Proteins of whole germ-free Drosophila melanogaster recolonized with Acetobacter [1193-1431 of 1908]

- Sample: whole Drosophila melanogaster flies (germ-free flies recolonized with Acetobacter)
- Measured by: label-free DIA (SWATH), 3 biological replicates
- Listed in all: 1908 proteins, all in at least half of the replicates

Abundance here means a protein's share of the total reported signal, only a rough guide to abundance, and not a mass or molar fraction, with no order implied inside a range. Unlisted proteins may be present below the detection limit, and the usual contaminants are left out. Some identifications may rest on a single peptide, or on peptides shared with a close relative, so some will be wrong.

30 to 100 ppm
- AlaRS Alanine--tRNA ligase, cytoplasmic
- Apoltp Apolipoprotein lipid transfer particle
- bbg Big bang, isoform C
- beta-PheRS Phenylalanine--tRNA ligase beta subunit
- BG642167 BG642167
- CanA-14F Serine/threonine-protein phosphatase 2B catalytic subunit 3
- CG10135 MIP06012p
- CG12726 Chitin-binding type-2 domain-containing protein
- CG13621 BolA-like protein DDB_G0274169
- CG13665 CHK domain-containing protein
- CG4666 Protein THEM6
- Coa7 Cytochrome c oxidase assembly factor 7 homolog
- Cont Contactin
- CT19169 MFS domain-containing protein
- Cyp9b2 Cytochrome P450 9b2
- Dek SAP domain-containing protein
- Dmel\CG10472 Peptidase S1 domain-containing protein
- Dmel\CG12990 NRF domain-containing protein
- Dmel\CG14445 Uncharacterized protein, isoform C
- Dmel\CG16956 Uncharacterized protein
- Dmel\CG34215 SVWC domain-containing protein
- Dmel\CG42353 GH03748p1
- Dmel\CG5254 EG:BACR19J1.2 protein
- Dmel\CG5793 FAA_hydrolase domain-containing protein
- Dmel\CG6432 Acyl-CoA synthetase short-chain family member 3, mitochondrial
- Dmel\CG6733 M20_dimer domain-containing protein
- Dmel\CG7632 AB hydrolase-1 domain-containing protein
- Dmel\CG9399 Mitochondrial pyruvate carrier
- eIF3h Eukaryotic translation initiation factor 3 subunit H
- fiz Fezzik, isoform A
- GCS2alpha Gal_mutarotas_2 domain-containing protein
- GCS2beta Glucosidase 2 subunit beta
- Gss2 Glutathione synthetase
- Hsp60B 60 kDa heat shock protein homolog 1, mitochondrial
- IleRS Isoleucyl-tRNA synthetase
- inaC Protein kinase C, eye isozyme
- l(2)k09913 LD15586p
- Manf Mesencephalic astrocyte-derived neurotrophic factor homolog
- MRP Multidrug-Resistance like protein 1, isoform I
- Nap1 LD21576p
- ND-19 NADH dehydrogenase [ubiquinone] 1 alpha subcomplex subunit 8
- ND-MNLL Complex I-MNLL
- Nfs1 Cysteine desulfurase, mitochondrial
- Nt5c FI20020p1
- Obp56e GEO08224p1
- obst-A LD43683p
- Ostgamma GH11935p
- Pmi Transmembrane protein 11 homolog, mitochondrial
- PNPase Polyribonucleotide nucleotidyltransferase
- ps RNA-binding protein Pasilla
- Rab8 LD44762p
- raw Raw, isoform A
- rg Neurobeachin
- rtp MORN repeat-containing protein 4 homolog
- scramb2 Phospholipid scramblase
- Sec22 Secretory 22, isoform B
- sel Protein seele
- Sfp78E Seminal fluid protein 78E, isoform B
- sgll Pyridoxal 5'-phosphate synthase
- Snap25 Synaptosomal-associated protein 25
- Snx1 PX domain-containing protein
- Syt1 Synaptotagmin 1
- ttm50 Mitochondrial import inner membrane translocase subunit TIM50-C
- Ubc4 Ubiquitin-conjugating enzyme E2-22 kDa
- Ugt35B1 UDP-glucuronosyltransferase
- Vha100-1 V-type proton ATPase subunit a
- vig HABP4_PAI-RBP1 domain-containing protein
- vkg Collagen IV NC1 domain-containing protein
- Wnk Serine/threonine-protein kinase Wnk

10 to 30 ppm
- 10737 Uncharacterized protein, isoform T
- 26-29-p 26-29kD-proteinase
- Acbp3 ACB domain-containing protein
- Acp53C14c ACP53C14C
- Adi1 Acireductone dioxygenase
- anon-EST:Posey161 GEO07179p1
- antdh Antdh
- atilla Protein quiver
- axo Axotactin
- B52 Serine-arginine protein 55
- bel ATP-dependent RNA helicase bel
- BEST:CK00246 Transmembrane protein 35A
- betaTry Trypsin beta
- BicDR Bicaudal D-related protein homolog
- blp Mitochondrial import inner membrane translocase subunit Tim16
- BP1015 DUF753 domain-containing protein
- ca Claret, isoform A
- CCT2 CCT-beta
- CD98hc CD98 heavy chain, isoform G
- CG1523 DDB1- and CUL4-associated factor 10 homolog
- CG16933 Uncharacterized protein, isoform A
- CG2176 VhaAC45-related protein, isoform B
- CG30022 Lactamase_B domain-containing protein
- CG5839 Aminopeptidase
- CG6152 NAD(+) kinase
- CG6491 DUF1394 domain-containing protein
- CG7766 Probable phosphorylase b kinase regulatory subunit alpha
- CG8475 Probable phosphorylase b kinase regulatory subunit beta
- CG8775 glutamyl aminopeptidase
- CG8891 Inosine triphosphate pyrophosphatase
- cg9346 U2 snRNP-associated SURP motif-containing protein
- CG9588 26S proteasome non-ATPase regulatory subunit 9
- Col4a1 Collagen alpha-1(IV) chain
- cpa F-actin-capping protein subunit alpha
- CT37177 BPTI/Kunitz inhibitor domain-containing protein
- CT41369 Lipase domain-containing protein
- CtBP C-terminal-binding protein
- Cyp12b2 Probable cytochrome P450 12b2, mitochondrial
- Cyt-b5-r Cytochrome b5-related protein
- Dhc62B Dynein heavy chain at 62B
- Dhc93AB Dynein heavy chain at 93AB, isoform C
- Dhrs4 Dehydrogenase/reductase 4
- Dmel\CG10467 Aldose 1-epimerase
- Dmel\CG10512 Uncharacterized protein, isoform A
- Dmel\CG11444 PP28 domain-containing protein
- Dmel\CG11474 Sugar phosphate phosphatase
- Dmel\CG1236 Glyoxylate reductase/hydroxypyruvate reductase
- Dmel\CG1416 Aha1_N domain-containing protein
- Dmel\CG14615 RE68036p
- Dmel\CG14688 Phytanoyl-CoA dioxygenase domain containing 1
- Dmel\CG14933 Kazal-like domain-containing protein
- Dmel\CG1513 Oxysterol-binding protein
- Dmel\CG1561 CHK domain-containing protein
- Dmel\CG17230 GH24095p
- Dmel\CG17271 EF-hand domain-containing protein
- Dmel\CG2004 CHK domain-containing protein
- Dmel\CG2076 RH72958p
- Dmel\CG2310 RE06389p
- Dmel\CG30373 GEO08456p1
- Dmel\CG34132 Mitochondrial import inner membrane translocase subunit
- Dmel\CG3663 Isochorismatase domain-containing protein
- Dmel\CG4186 Coiled-coil-helix-coiled-coil-helix domain-containing protein 7
- Dmel\CG4239 GH25683p
- Dmel\CG4393 IP14385p
- Dmel\CG6225 RE14195p
- Dmel\CG7029 Uncharacterized protein, isoform A
- Dmel\CG7768 Peptidyl-prolyl cis-trans isomerase
- Dmel\CG8132 CN hydrolase domain-containing protein
- Dmel\CG8547 Uncharacterized protein, isoform C
- Dmel\CG8778 SD19268p
- Dmel\CG9281 ATP-binding cassette sub-family F member 2
- Dmel\CG9628 GH08457p
- DnaJ-1 DnaJ protein homolog 1
- dnc 3',5'-cyclic-AMP phosphodiesterase, isoform I
- dsd Distracted, isoform B
- Eb1 Eb1, isoform F
- EG:103E12.2 GH18858p
- EG:118B3.2 Calponin-homology (CH) domain-containing protein
- eIF3d1 Eukaryotic translation initiation factor 3 subunit D-1
- eIF3f1 Eukaryotic translation initiation factor 3 subunit F-1
- eIF3k Eukaryotic translation initiation factor 3 subunit K
- emb Exportin-1
- EndoB Endophilin-A
- Fas2 Fasciclin-2
- frj Membrane-bound acylglycerophosphatidylinositol O-acyltransferase frj
- Gar1 H/ACA ribonucleoprotein complex subunit 1
- Gasp Gasp, isoform A
- Gint3 UBX domain-containing protein
- Girdin HOOK_N domain-containing protein
- gish Protein kinase domain-containing protein
- Gld Glucose dehydrogenase [FAD, quinone]
- Gr66a Gustatory receptor for bitter taste 66a
- GstD9 Glutathione S transferase D9, isoform A
- GstE13 Glutathione S transferase E13, isoform A
- Hacl 2-hydroxyacyl-CoA lyase
- Hrb87F Heterogeneous nuclear ribonucleoprotein 87F
- inaD Inactivation-no-after-potential D protein
- Ir94f Ionotropic receptor 94f
- jef MFS_1_like domain-containing protein
- Jhbp14 BcDNA.GH05536
- JhI-26 CHK domain-containing protein
- Jon65Aiii Peptidase S1 domain-containing protein
- kis Kismet, isoform C
- ksh Protein kish
- Lis-1 Lissencephaly-1 homolog
- LKRSDH Lysine ketoglutarate reductase
- loopin-1 Cysteinylglycine-S-conjugate dipeptidase
- Lrpprc2 EG:BACN32G11.3 protein
- Lsd-2 Lipid storage droplets surface-binding protein 2
- mahe RNA helicase
- Marf Transmembrane GTPase Marf
- MESK2 GH09802p
- MetRS Methionine--tRNA ligase, cytoplasmic
- mfas FI19380p1
- mfrn Mitoferrin
- mod DNA-binding protein modulo
- msk Importin N-terminal domain-containing protein
- mtr Thioredoxin domain-containing protein
- nahoda GH04942p
- Ncc69 Sodium chloride cotransporter 69, isoform E
- Ndf Cytokine-like nuclear factor N-PAC
- Nepl15 FI07649p
- Nha1 Na_H_Exchanger domain-containing protein
- ninaE Opsin Rh1
- NLaz Lipocln_cytosolic_FA-bd_dom domain-containing protein
- norpA 1-phosphatidylinositol 4,5-bisphosphate phosphodiesterase
- NP_649372 Uncharacterized protein, isoform A
- Ntf-2 NTF2 domain-containing protein
- ocn Sex-regulated protein janus-B
- osy ABC transporter domain-containing protein
- Pde11 Dual 3',5'-cyclic-AMP and -GMP phosphodiesterase 11
- Pfdn5 Probable prefoldin subunit 5
- Pp4-19C Serine/threonine-protein phosphatase 4 catalytic subunit
- Ppat-Dpck CTP_transf_like domain-containing protein
- ppl Glycine cleavage system H protein, mitochondrial
- PSMG1 Proteasome assembly chaperone 1
- Ras64B Ras-like protein 2
- rdgA Eye-specific diacylglycerol kinase
- Rm62 ATP-dependent RNA helicase p62
- Rpi Ribose-5-phosphate isomerase
- RpL19 Large ribosomal subunit protein eL19
- Rpn13 Proteasomal ubiquitin receptor ADRM1 homolog
- Sccpdh1 Sacchrp_dh_NADP domain-containing protein
- ScpX Non-specific lipid-transfer protein
- Sec13 Protein SEC13 homolog
- Sec23 Protein transport protein SEC23
- Sec63 J domain-containing protein
- SkpA GEO01111p1
- SkpB GEO01805p1
- Slh Protein sly1 homolog
- SmD3 Small nuclear ribonucleoprotein Sm D3
- snRNP-U1-70K U1 small nuclear ribonucleoprotein 70 kDa
- snu ABC transporter domain-containing protein
- Spn88Ea Serine protease inhibitor 88Ea
- sqh Myosin regulatory light chain sqh
- Srp68 Signal recognition particle subunit SRP68
- Su(P) Microsomal prostaglandin E synthase 2
- Syx1A Syntaxin-1A
- Tim8 Mitochondrial import inner membrane translocase subunit Tim8
- Tmep IP17403p
- Tom40 Mitochondrial import receptor subunit TOM40 homolog 1
- Txl AT08565p
- Ude Uracil-DNA degrading factor, isoform B
- uex Unextended protein
- unc-13 Unc-13, isoform E
- VAChT Vesicular acetylcholine transporter
- vari FI17352p1
- VhaAC45 V-type proton ATPase subunit S1
- vig2 HABP4_PAI-RBP1 domain-containing protein
- Vps4 Vesicle-fusing ATPase